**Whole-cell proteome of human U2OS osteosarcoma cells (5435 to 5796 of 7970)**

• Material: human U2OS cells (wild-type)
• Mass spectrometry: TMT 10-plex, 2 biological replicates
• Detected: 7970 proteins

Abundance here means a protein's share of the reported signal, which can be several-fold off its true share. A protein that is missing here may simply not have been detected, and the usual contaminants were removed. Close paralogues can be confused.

| Gene | Protein name | Amount (ppm) |
| --- | --- | --- |
| TMEM70 | Transmembrane protein 70, mitochondrial | 19 |
| FZD6 | Frizzled-6 | 19 |
| ATP1A3 | Sodium/potassium-transporting ATPase subunit alpha-3 | 19 |
| ZKSCAN1 | Zinc finger protein with KRAB and SCAN domains 1 | 19 |
| NKAP | NF-kappa-B-activating protein | 19 |
| FAM118B | Protein FAM118B | 19 |
| FADS3 | Fatty acid desaturase 3 | 19 |
| ENPP1 | Ectonucleotide pyrophosphatase/phosphodiesterase family member 1 | 19 |
| SLC19A1 | Reduced folate transporter | 19 |
| NMT2 | Glycylpeptide N-tetradecanoyltransferase 2 | 19 |
| TUBGCP5 | Gamma-tubulin complex component 5 | 19 |
| ESRRA | Steroid hormone receptor ERR1 | 19 |
| FCHSD2 | F-BAR and double SH3 domains protein 2 | 19 |
| ANKRD54 | Ankyrin repeat domain-containing protein 54 | 19 |
| RAD51C | DNA repair protein RAD51 homolog 3 | 19 |
| RGP1 | RAB6A-GEF complex partner protein 2 | 19 |
| SORT1 | Sortilin | 19 |
| TRMT13 | tRNA:m(4)X modification enzyme TRM13 homolog | 19 |
| TBC1D10B | TBC1 domain family member 10B | 19 |
| FUNDC2 | FUN14 domain-containing protein 2 | 19 |
| DHTKD1 | 2-oxoadipate dehydrogenase complex component E1 | 19 |
| EBF1 | Transcription factor COE1 | 19 |
| TBC1D17 | TBC1 domain family member 17 | 19 |
| ARSB | Arylsulfatase B | 19 |
| NME2P1 | Putative nucleoside diphosphate kinase | 19 |
| ABR | Active breakpoint cluster region-related protein | 19 |
| ZBTB1 | Zinc finger and BTB domain-containing protein 1 | 19 |
| RNF113A | E3 ubiquitin-protein ligase RNF113A | 19 |
| GGA3 | ADP-ribosylation factor-binding protein GGA3 | 19 |
| CA8 | Carbonic anhydrase-related protein | 19 |
| HCFC2 | Host cell factor 2 | 19 |
| TBC1D2 | TBC1 domain family member 2A | 19 |
| ASCC2 | Activating signal cointegrator 1 complex subunit 2 | 19 |
| LAMA1 | Laminin subunit alpha-1 | 19 |
| COQ3 | Ubiquinone biosynthesis O-methyltransferase, mitochondrial | 19 |
| ALKBH4 | Alpha-ketoglutarate-dependent dioxygenase alkB homolog 4 | 19 |
| PASK | PAS domain-containing serine/threonine-protein kinase | 19 |
| VAT1L | Synaptic vesicle membrane protein VAT-1 homolog-like | 19 |
| GNAO1 | Guanine nucleotide-binding protein G(o) subunit alpha | 19 |
| CHDH | Choline dehydrogenase, mitochondrial | 19 |
| MBD4 | Methyl-CpG-binding domain protein 4 | 19 |
| CCDC102A | Coiled-coil domain-containing protein 102A | 19 |
| RPS27 | Small ribosomal subunit protein eS27 | 19 |
| PCDHB5 | Protocadherin beta-5 | 19 |
| PHKG2 | Phosphorylase b kinase gamma catalytic chain, liver/testis isoform | 19 |
| CYHR1 | Cysteine and histidine-rich protein 1 | 19 |
| IPO13 | Importin-13 | 19 |
| NUDT19 | Acyl-coenzyme A diphosphatase NUDT19 | 19 |
| EPDR1 | Mammalian ependymin-related protein 1 | 19 |
| CCDC167 | Coiled-coil domain-containing protein 167 | 19 |
| FAM177A1 | Protein FAM177A1 | 19 |
| MGST3 | Glutathione S-transferase 3, mitochondrial | 19 |
| CSTF2T | Cleavage stimulation factor subunit 2 tau variant | 19 |
| BCL9 | B-cell CLL/lymphoma 9 protein | 19 |
| PDXP | Chronophin | 19 |
| ALG12 | Dol-P-Man:Man(7)GlcNAc(2)-PP-Dol alpha-1,6-mannosyltransferase | 19 |
| ZNF346 | Zinc finger protein 346 | 19 |
| RNF121/RNF175 | E3 ubiquitin ligase RNF121 | 19 |
| KMT2C | Histone-lysine N-methyltransferase 2C | 19 |
| BCAR1 | Breast cancer anti-estrogen resistance protein 1 | 19 |
| HIGD1A | HIG1 domain family member 1A, mitochondrial | 19 |
| NEK9 | Serine/threonine-protein kinase Nek9 | 19 |
| SUOX | Sulfite oxidase, mitochondrial | 19 |
| POMK | Protein O-mannose kinase | 19 |
| LDLRAP1 | Low density lipoprotein receptor adapter protein 1 | 19 |
| NR0B1 | Nuclear receptor subfamily 0 group B member 1 | 19 |
| EEPD1 | Endonuclease/exonuclease/phosphatase family domain-containing protein 1 | 19 |
| HAPLN3 | Hyaluronan and proteoglycan link protein 3 | 19 |
| MIEF1 | Mitochondrial dynamics protein MIEF1 | 19 |
| ABHD17B | Alpha/beta hydrolase domain-containing protein 17B | 19 |
| NISCH | Nischarin | 19 |
| MRPS24 | Small ribosomal subunit protein uS3m | 19 |
| ZNF330 | Zinc finger protein 330 | 19 |
| L3MBTL3 | Lethal(3)malignant brain tumor-like protein 3 | 19 |
| SPAST | Spastin | 19 |
| UPP1 | Uridine phosphorylase 1 | 19 |
| LAMTOR4 | Ragulator complex protein LAMTOR4 | 18 |
| FAM118A | Protein FAM118A | 18 |
| SCOC | Short coiled-coil protein | 18 |
| CARD10 | Caspase recruitment domain-containing protein 10 | 18 |
| RUNX3 | Runt-related transcription factor 3 | 18 |
| FMNL3 | Formin-like protein 3 | 18 |
| TOR2A | Torsin-2A | 18 |
| ETNK1 | Ethanolamine kinase 1 | 18 |
| PHC2 | Polyhomeotic-like protein 2 | 18 |
| SCD5 | Stearoyl-CoA desaturase 5 | 18 |
| ANKRD1 | Ankyrin repeat domain-containing protein 1 | 18 |
| RSAD1 | Radical S-adenosyl methionine domain-containing protein 1, mitochondrial | 18 |
| PDRG1 | p53 and DNA damage-regulated protein 1 | 18 |
| TANK | TRAF family member-associated NF-kappa-B activator | 18 |
| HGFAC | Hepatocyte growth factor activator serine protease | 18 |
| MED13L | Mediator of RNA polymerase II transcription subunit 13-like | 18 |
| C2orf76 | UPF0538 protein C2orf76 | 18 |
| CFAP36 | Cilia- and flagella-associated protein 36 | 18 |
| PLCD1 | 1-phosphatidylinositol 4,5-bisphosphate phosphodiesterase delta-1 | 18 |
| NUDT3 | Diphosphoinositol polyphosphate phosphohydrolase 1 | 18 |
| CKS2 | Cyclin-dependent kinases regulatory subunit 2 | 18 |
| GLIPR1 | Glioma pathogenesis-related protein 1 | 18 |
| GTF2H3 | General transcription factor IIH subunit 3 | 18 |
| TMEM192 | Transmembrane protein 192 | 18 |
| LSM3 | U6 snRNA-associated Sm-like protein LSm3 | 18 |
| UNK | RING finger protein unkempt homolog | 18 |
| BSDC1 | BSD domain-containing protein 1 | 18 |
| GATC | Glutamyl-tRNA(Gln) amidotransferase subunit C, mitochondrial | 18 |
| ULBP3 | UL16-binding protein 3 | 18 |
| TOMM7 | Mitochondrial import receptor subunit TOM7 homolog | 18 |
| NAGPA | N-acetylglucosamine-1-phosphodiester alpha-N-acetylglucosaminidase | 18 |
| AAMDC | Mth938 domain-containing protein | 18 |
| WRAP73 | WD repeat-containing protein WRAP73 | 18 |
| RNASET2 | Ribonuclease T2 | 18 |
| NAT14 | Probable N-acetyltransferase 14 | 18 |
| REEP4 | Receptor expression-enhancing protein 4 | 18 |
| LIPA | Lysosomal acid lipase/cholesteryl ester hydrolase | 18 |
| YIF1B | Protein YIF1B | 18 |
| GPN3 | GPN-loop GTPase 3 | 18 |
| GAGE13/GAGE2D/GAGE2A/… | G antigen 13 | 18 |
| KBTBD6/KBTBD7 | Kelch repeat and BTB domain-containing protein 6 | 18 |
| MAPK7 | Mitogen-activated protein kinase 7 | 18 |
| PRNP | Major prion protein | 18 |
| INO80C | INO80 complex subunit C | 18 |
| LRRC8D | Volume-regulated anion channel subunit LRRC8D | 18 |
| ARRB1 | Beta-arrestin-1 | 18 |
| RABIF | Guanine nucleotide exchange factor MSS4 | 18 |
| GGPS1 | Geranylgeranyl pyrophosphate synthase | 18 |
| PCDHB11 | Protocadherin beta-11 | 18 |
| MLLT10 | Protein AF-10 | 18 |
| NFIL3 | Nuclear factor interleukin-3-regulated protein | 18 |
| FRMD5 | FERM domain-containing protein 5 | 18 |
| STEAP1 | STEAP1 protein | 18 |
| MPHOSPH9 | M-phase phosphoprotein 9 | 18 |
| HROB | Homologous recombination OB-fold protein | 18 |
| BLOC1S6 | Biogenesis of lysosome-related organelles complex 1 subunit 6 | 18 |
| FKRP | Ribitol 5-phosphate transferase FKRP | 18 |
| ISG15 | Ubiquitin-like protein ISG15 | 18 |
| GPX7 | Glutathione peroxidase 7 | 18 |
| EEFSEC | Selenocysteine-specific elongation factor | 18 |
| NCOR1 | Nuclear receptor corepressor 1 | 18 |
| LOXL2 | Lysyl oxidase homolog 2 | 18 |
| ZXDB/ZXDA | Zinc finger X-linked protein ZXDB | 18 |
| RBX1 | E3 ubiquitin-protein ligase RBX1 | 18 |
| FLYWCH1 | FLYWCH-type zinc finger-containing protein 1 | 18 |
| COMMD5 | COMM domain-containing protein 5 | 18 |
| RHOB | Rho-related GTP-binding protein RhoB | 18 |
| SHKBP1 | SH3KBP1-binding protein 1 | 18 |
| LIN28B | Protein lin-28 homolog B | 18 |
| NRDE2 | Nuclear exosome regulator NRDE2 | 18 |
| GATAD1 | GATA zinc finger domain-containing protein 1 | 18 |
| CHD9 | Chromodomain-helicase-DNA-binding protein 9 | 18 |
| GNG5 | Guanine nucleotide-binding protein G(I)/G(S)/G(O) subunit gamma-5 | 18 |
| COBLL1 | Cordon-bleu protein-like 1 | 18 |
| TM9SF1 | Transmembrane 9 superfamily member 1 | 18 |
| SIL1 | Nucleotide exchange factor SIL1 | 18 |
| DIXDC1 | Dixin | 18 |
| ZNF574 | Zinc finger protein 574 | 18 |
| CHKA | Choline kinase alpha | 18 |
| RIMOC1 | RAB7A-interacting MON1-CCZ1 complex subunit 1 | 18 |
| BORCS7 | BLOC-1-related complex subunit 7 | 18 |
| TTC17 | Tetratricopeptide repeat protein 17 | 18 |
| VAMP3 | Vesicle-associated membrane protein 3 | 18 |
| TNFRSF12A | Tumor necrosis factor receptor superfamily member 12A | 18 |
| SCLY | Selenocysteine lyase | 18 |
| LIN54 | Protein lin-54 homolog | 18 |
| TXNDC15 | Thioredoxin domain-containing protein 15 | 17 |
| NME6 | Nucleoside diphosphate kinase 6 | 17 |
| ANGEL2 | Protein angel homolog 2 | 17 |
| CDKN3 | Cyclin-dependent kinase inhibitor 3 | 17 |
| GCC1 | GRIP and coiled-coil domain-containing protein 1 | 17 |
| TRMT61B | tRNA (adenine(58)-N(1))-methyltransferase, mitochondrial | 17 |
| OXNAD1 | Oxidoreductase NAD-binding domain-containing protein 1 | 17 |
| PIAS4 | E3 SUMO-protein ligase PIAS4 | 17 |
| FLYWCH2 | FLYWCH family member 2 | 17 |
| GEMIN2 | Gem-associated protein 2 | 17 |
| PKMYT1 | Membrane-associated tyrosine- and threonine-specific cdc2-inhibitory kinase | 17 |
| ABLIM3 | Actin-binding LIM protein 3 | 17 |
| RPS29 | Small ribosomal subunit protein uS14 | 17 |
| EML1 | Echinoderm microtubule-associated protein-like 1 | 17 |
| MCUR1 | Mitochondrial calcium uniporter regulator 1 | 17 |
| ATM | Serine-protein kinase ATM | 17 |
| LRRC8B | Volume-regulated anion channel subunit LRRC8B | 17 |
| FGFR4 | Fibroblast growth factor receptor 4 | 17 |
| APOO | MICOS complex subunit MIC26 | 17 |
| CTIF | CBP80/20-dependent translation initiation factor | 17 |
| ANKZF1 | tRNA endonuclease ANKZF1 | 17 |
| DNAH5 | Dynein axonemal heavy chain 5 | 17 |
| TRAF1 | TNF receptor-associated factor 1 | 17 |
| OTULINL | Inactive ubiquitin thioesterase OTULINL | 17 |
| DOLPP1 | Dolichyldiphosphatase 1 | 17 |
| EEF2K | Eukaryotic elongation factor 2 kinase | 17 |
| FIS1 | Mitochondrial fission 1 protein | 17 |
| TIMM22 | Mitochondrial import inner membrane translocase subunit Tim22 | 17 |
| CEP44 | Centrosomal protein of 44 kDa | 17 |
| ISG20L2 | Interferon-stimulated 20 kDa exonuclease-like 2 | 17 |
| ITPR1 | Inositol 1,4,5-trisphosphate-gated calcium channel ITPR1 | 17 |
| TRMT61A | tRNA (adenine(58)-N(1))-methyltransferase catalytic subunit TRMT61A | 17 |
| RNF10 | E3 ubiquitin-protein ligase RNF10 | 17 |
| SLC33A1 | Acetyl-coenzyme A transporter 1 | 17 |
| DAP | Death-associated protein 1 | 17 |
| TMEM11 | Transmembrane protein 11, mitochondrial | 17 |
| EMB | Embigin | 17 |
| MLKL | Mixed lineage kinase domain-like protein | 17 |
| SETD1B | Histone-lysine N-methyltransferase SETD1B | 17 |
| CLMN | Calmin | 17 |
| RPP38 | Ribonuclease P protein subunit p38 | 17 |
| HSD17B7 | 3-keto-steroid reductase/17-beta-hydroxysteroid dehydrogenase 7 | 17 |
| GNA12 | Guanine nucleotide-binding protein subunit alpha-12 | 17 |
| POT1 | Protection of telomeres protein 1 | 17 |
| PDLIM2 | PDZ and LIM domain protein 2 | 17 |
| PRAG1 | Inactive tyrosine-protein kinase PRAG1 | 17 |
| FAM193A | Protein FAM193A | 17 |
| CHEK1 | Serine/threonine-protein kinase Chk1 | 17 |
| LRRC42 | Leucine-rich repeat-containing protein 42 | 17 |
| LAT2 | Linker for activation of T-cells family member 2 | 17 |
| SLC7A11 | Cystine/glutamate transporter | 17 |
| CLEC3B | Tetranectin | 17 |
| CLDND1 | Claudin domain-containing protein 1 | 17 |
| ASF1B | Histone chaperone ASF1B | 17 |
| SNX24 | Sorting nexin-24 | 17 |
| PIKFYVE | 1-phosphatidylinositol 3-phosphate 5-kinase | 17 |
| VIPAS39 | Spermatogenesis-defective protein 39 homolog | 17 |
| IL27RA | Interleukin-27 receptor subunit alpha | 17 |
| NUDT16 | U8 snoRNA-decapping enzyme | 17 |
| DVL3 | Segment polarity protein dishevelled homolog DVL-3 | 17 |
| DXO | Decapping and exoribonuclease protein | 17 |
| TMA7 | Translation machinery-associated protein 7 | 17 |
| NCKAP5L | Nck-associated protein 5-like | 17 |
| FN3KRP | Ketosamine-3-kinase | 17 |
| FAM76B | Protein FAM76B | 17 |
| CRYBG1 | Beta/gamma crystallin domain-containing protein 1 | 17 |
| RAB39B | Ras-related protein Rab-39B | 17 |
| MTIF3 | Translation initiation factor IF-3, mitochondrial | 17 |
| RPF1 | Ribosome production factor 1 | 17 |
| WDR35 | WD repeat-containing protein 35 | 17 |
| R3HDM1 | R3H domain-containing protein 1 | 17 |
| ZBTB14 | Zinc finger and BTB domain-containing protein 14 | 17 |
| NSMAF | Protein FAN | 17 |
| ABRACL | Costars family protein ABRACL | 17 |
| SERGEF | Secretion-regulating guanine nucleotide exchange factor | 17 |
| DNAL1 | Dynein axonemal light chain 1 | 17 |
| SLC43A3 | Equilibrative nucleobase transporter 1 | 17 |
| SLC25A20 | Mitochondrial carnitine/acylcarnitine carrier protein | 17 |
| NPRL3 | GATOR1 complex protein NPRL3 | 17 |
| VAMP8 | Vesicle-associated membrane protein 8 | 17 |
| AKAP11 | A-kinase anchor protein 11 | 17 |
| RAB9A | Ras-related protein Rab-9A | 17 |
| DDR2 | Discoidin domain-containing receptor 2 | 17 |
| CADM3 | Cell adhesion molecule 3 | 17 |
| CDC25C | M-phase inducer phosphatase 3 | 17 |
| TBC1D10A | TBC1 domain family member 10A | 17 |
| PYCR3 | Pyrroline-5-carboxylate reductase 3 | 17 |
| MOB3A | MOB kinase activator 3A | 17 |
| SIGMAR1 | Sigma non-opioid intracellular receptor 1 | 17 |
| TUSC3 | Dolichyl-diphosphooligosaccharide--protein glycosyltransferase subunit TUSC3 | 16 |
| ORMDL2 | ORM1-like protein 2 | 16 |
| PEX11B | Peroxisomal membrane protein 11B | 16 |
| TCHP | Trichoplein keratin filament-binding protein | 16 |
| VEZF1 | Vascular endothelial zinc finger 1 | 16 |
| SVIP | Small VCP/p97-interacting protein | 16 |
| FAM169A | Soluble lamin-associated protein of 75 kDa | 16 |
| BLOC1S1 | Biogenesis of lysosome-related organelles complex 1 subunit 1 | 16 |
| AMOTL1 | Angiomotin-like protein 1 | 16 |
| STBD1 | Starch-binding domain-containing protein 1 | 16 |
| ZDHHC20 | Palmitoyltransferase ZDHHC20 | 16 |
| RMC1 | Regulator of MON1-CCZ1 complex | 16 |
| KCNQ5 | Potassium voltage-gated channel subfamily KQT member 5 | 16 |
| EEF1AKMT4 | EEF1A lysine methyltransferase 4 | 16 |
| GEMIN7 | Gem-associated protein 7 | 16 |
| MDP1 | Magnesium-dependent phosphatase 1 | 16 |
| MRGBP | MRG/MORF4L-binding protein | 16 |
| SMARCD3 | SWI/SNF-related matrix-associated actin-dependent regulator of chromatin subfamily D member 3 | 16 |
| CHTF8 | Chromosome transmission fidelity protein 8 homolog | 16 |
| STARD3 | StAR-related lipid transfer protein 3 | 16 |
| MRPS18C | Small ribosomal subunit protein bS18m | 16 |
| TOPORS | E3 ubiquitin-protein ligase Topors | 16 |
| SCAMP2 | Secretory carrier-associated membrane protein 2 | 16 |
| DGKE | Diacylglycerol kinase epsilon | 16 |
| RFPL4AL1/RFPL4A | Ret finger protein-like 4A-like protein 1 | 16 |
| COX7C | Cytochrome c oxidase subunit 7C, mitochondrial | 16 |
| TSC22D4 | TSC22 domain family protein 4 | 16 |
| C7orf25 | UPF0415 protein C7orf25 | 16 |
| POLR3K | DNA-directed RNA polymerase III subunit RPC10 | 16 |
| SLC26A2 | Sulfate transporter | 16 |
| TSC22D2 | TSC22 domain family protein 2 | 16 |
| H2BC1 | Histone H2B type 1-A | 16 |
| CACNA2D2 | Voltage-dependent calcium channel subunit alpha-2/delta-2 | 16 |
| ZNF146 | Zinc finger protein OZF | 16 |
| GTPBP6 | Putative GTP-binding protein 6 | 16 |
| PFKFB3 | 6-phosphofructo-2-kinase/fructose-2,6-bisphosphatase 3 | 16 |
| TMEM131 | Transmembrane protein 131 | 16 |
| NBR1 | Next to BRCA1 gene 1 protein | 16 |
| IRAK1 | Interleukin-1 receptor-associated kinase 1 | 16 |
| ZNF608 | Zinc finger protein 608 | 16 |
| ZNF507 | Zinc finger protein 507 | 16 |
| RGS10 | Regulator of G-protein signaling 10 | 16 |
| ILRUN | Protein ILRUN | 16 |
| CUL7 | Cullin-7 | 16 |
| PDK3 | [Pyruvate dehydrogenase (acetyl-transferring)] kinase isozyme 3, mitochondrial | 16 |
| REEP5 | Receptor expression-enhancing protein 5 | 16 |
| DERL2 | Derlin-2 | 16 |
| CREG1 | Protein CREG1 | 16 |
| KIAA0319L | Dyslexia-associated protein KIAA0319-like protein | 16 |
| BCL2L12 | Bcl-2-like protein 12 | 16 |
| MRPL33 | Large ribosomal subunit protein bL33m | 16 |
| TTLL4 | Tubulin monoglutamylase TTLL4 | 16 |
| ITM2C | Integral membrane protein 2C | 16 |
| LYSMD3 | LysM and putative peptidoglycan-binding domain-containing protein 3 | 16 |
| NAA20 | N-alpha-acetyltransferase 20 | 16 |
| INPP4A | Inositol polyphosphate-4-phosphatase type I A | 16 |
| NR3C1 | Glucocorticoid receptor | 16 |
| ADGRL1 | Adhesion G protein-coupled receptor L1 | 16 |
| MPP1 | 55 kDa erythrocyte membrane protein | 16 |
| TMCO1 | Calcium load-activated calcium channel | 16 |
| COP1 | E3 ubiquitin-protein ligase COP1 | 16 |
| PTP4A1 | Protein tyrosine phosphatase type IVA 1 | 16 |
| FERMT1 | Fermitin family homolog 1 | 16 |
| TSC1 | Hamartin | 16 |
| CST3 | Cystatin-C | 16 |
| MXRA8 | Matrix remodeling-associated protein 8 | 16 |
| TMEM222 | Transmembrane protein 222 | 16 |
| SHQ1 | Protein SHQ1 homolog | 16 |
| MVK | Mevalonate kinase | 16 |
| NABP1 | SOSS complex subunit B2 | 16 |
| SCYL3 | Protein-associating with the carboxyl-terminal domain of ezrin | 16 |
| RHBDD2 | Rhomboid domain-containing protein 2 | 16 |
| B4GALNT1 | Beta-1,4 N-acetylgalactosaminyltransferase 1 | 16 |
| ASPHD2 | Aspartate beta-hydroxylase domain-containing protein 2 | 16 |
| NEK6 | Serine/threonine-protein kinase Nek6 | 16 |
| MARF1 | Meiosis regulator and mRNA stability factor 1 | 16 |
| MTF2 | Metal-response element-binding transcription factor 2 | 16 |
| YIF1A | Protein YIF1A | 16 |
| CHM | Rab proteins geranylgeranyltransferase component A 1 | 16 |
| JMJD7 | Bifunctional peptidase and (3S)-lysyl hydroxylase JMJD7 | 16 |
| AMFR | E3 ubiquitin-protein ligase AMFR | 16 |
| TMEM259 | Membralin | 16 |
| CTPS2 | CTP synthase 2 | 16 |
| VPS37A | Vacuolar protein sorting-associated protein 37A | 16 |
| PRR14L | Protein PRR14L | 16 |
| PYGO2 | Pygopus homolog 2 | 16 |
| SGO2 | Shugoshin 2 | 15 |
| OSTM1 | Osteopetrosis-associated transmembrane protein 1 | 15 |
| MRPL34 | Large ribosomal subunit protein bL34m | 15 |
| MTARC2 | Mitochondrial amidoxime reducing component 2 | 15 |
| UNC93B1 | Protein unc-93 homolog B1 | 15 |
| P4HTM | Transmembrane prolyl 4-hydroxylase | 15 |
| POP5 | Ribonuclease P/MRP protein subunit POP5 | 15 |
| ABL2 | Tyrosine-protein kinase ABL2 | 15 |
| TMEM177 | Transmembrane protein 177 | 15 |
| POP7 | Ribonuclease P protein subunit p20 | 15 |
| NFIX | Nuclear factor 1 X-type | 15 |
| FRMD6 | FERM domain-containing protein 6 | 15 |
| GLUL | Glutamine synthetase | 15 |
| SNX30 | Sorting nexin-30 | 15 |
| ARNT | Aryl hydrocarbon receptor nuclear translocator | 15 |
| CDH4 | Cadherin-4 | 15 |
| HAGH | Hydroxyacylglutathione hydrolase, mitochondrial | 15 |
| TMEM115 | Transmembrane protein 115 | 15 |
| H1-2/H1-3 | Histone H1.2 | 15 |
| CEP78 | Centrosomal protein of 78 kDa | 15 |
| UVRAG | UV radiation resistance-associated gene protein | 15 |
| RIOK3 | Serine/threonine-protein kinase RIO3 | 15 |
| INPP5A | Inositol polyphosphate-5-phosphatase A | 15 |
| PHF1 | PHD finger protein 1 | 15 |
| NAV1 | Neuron navigator 1 | 15 |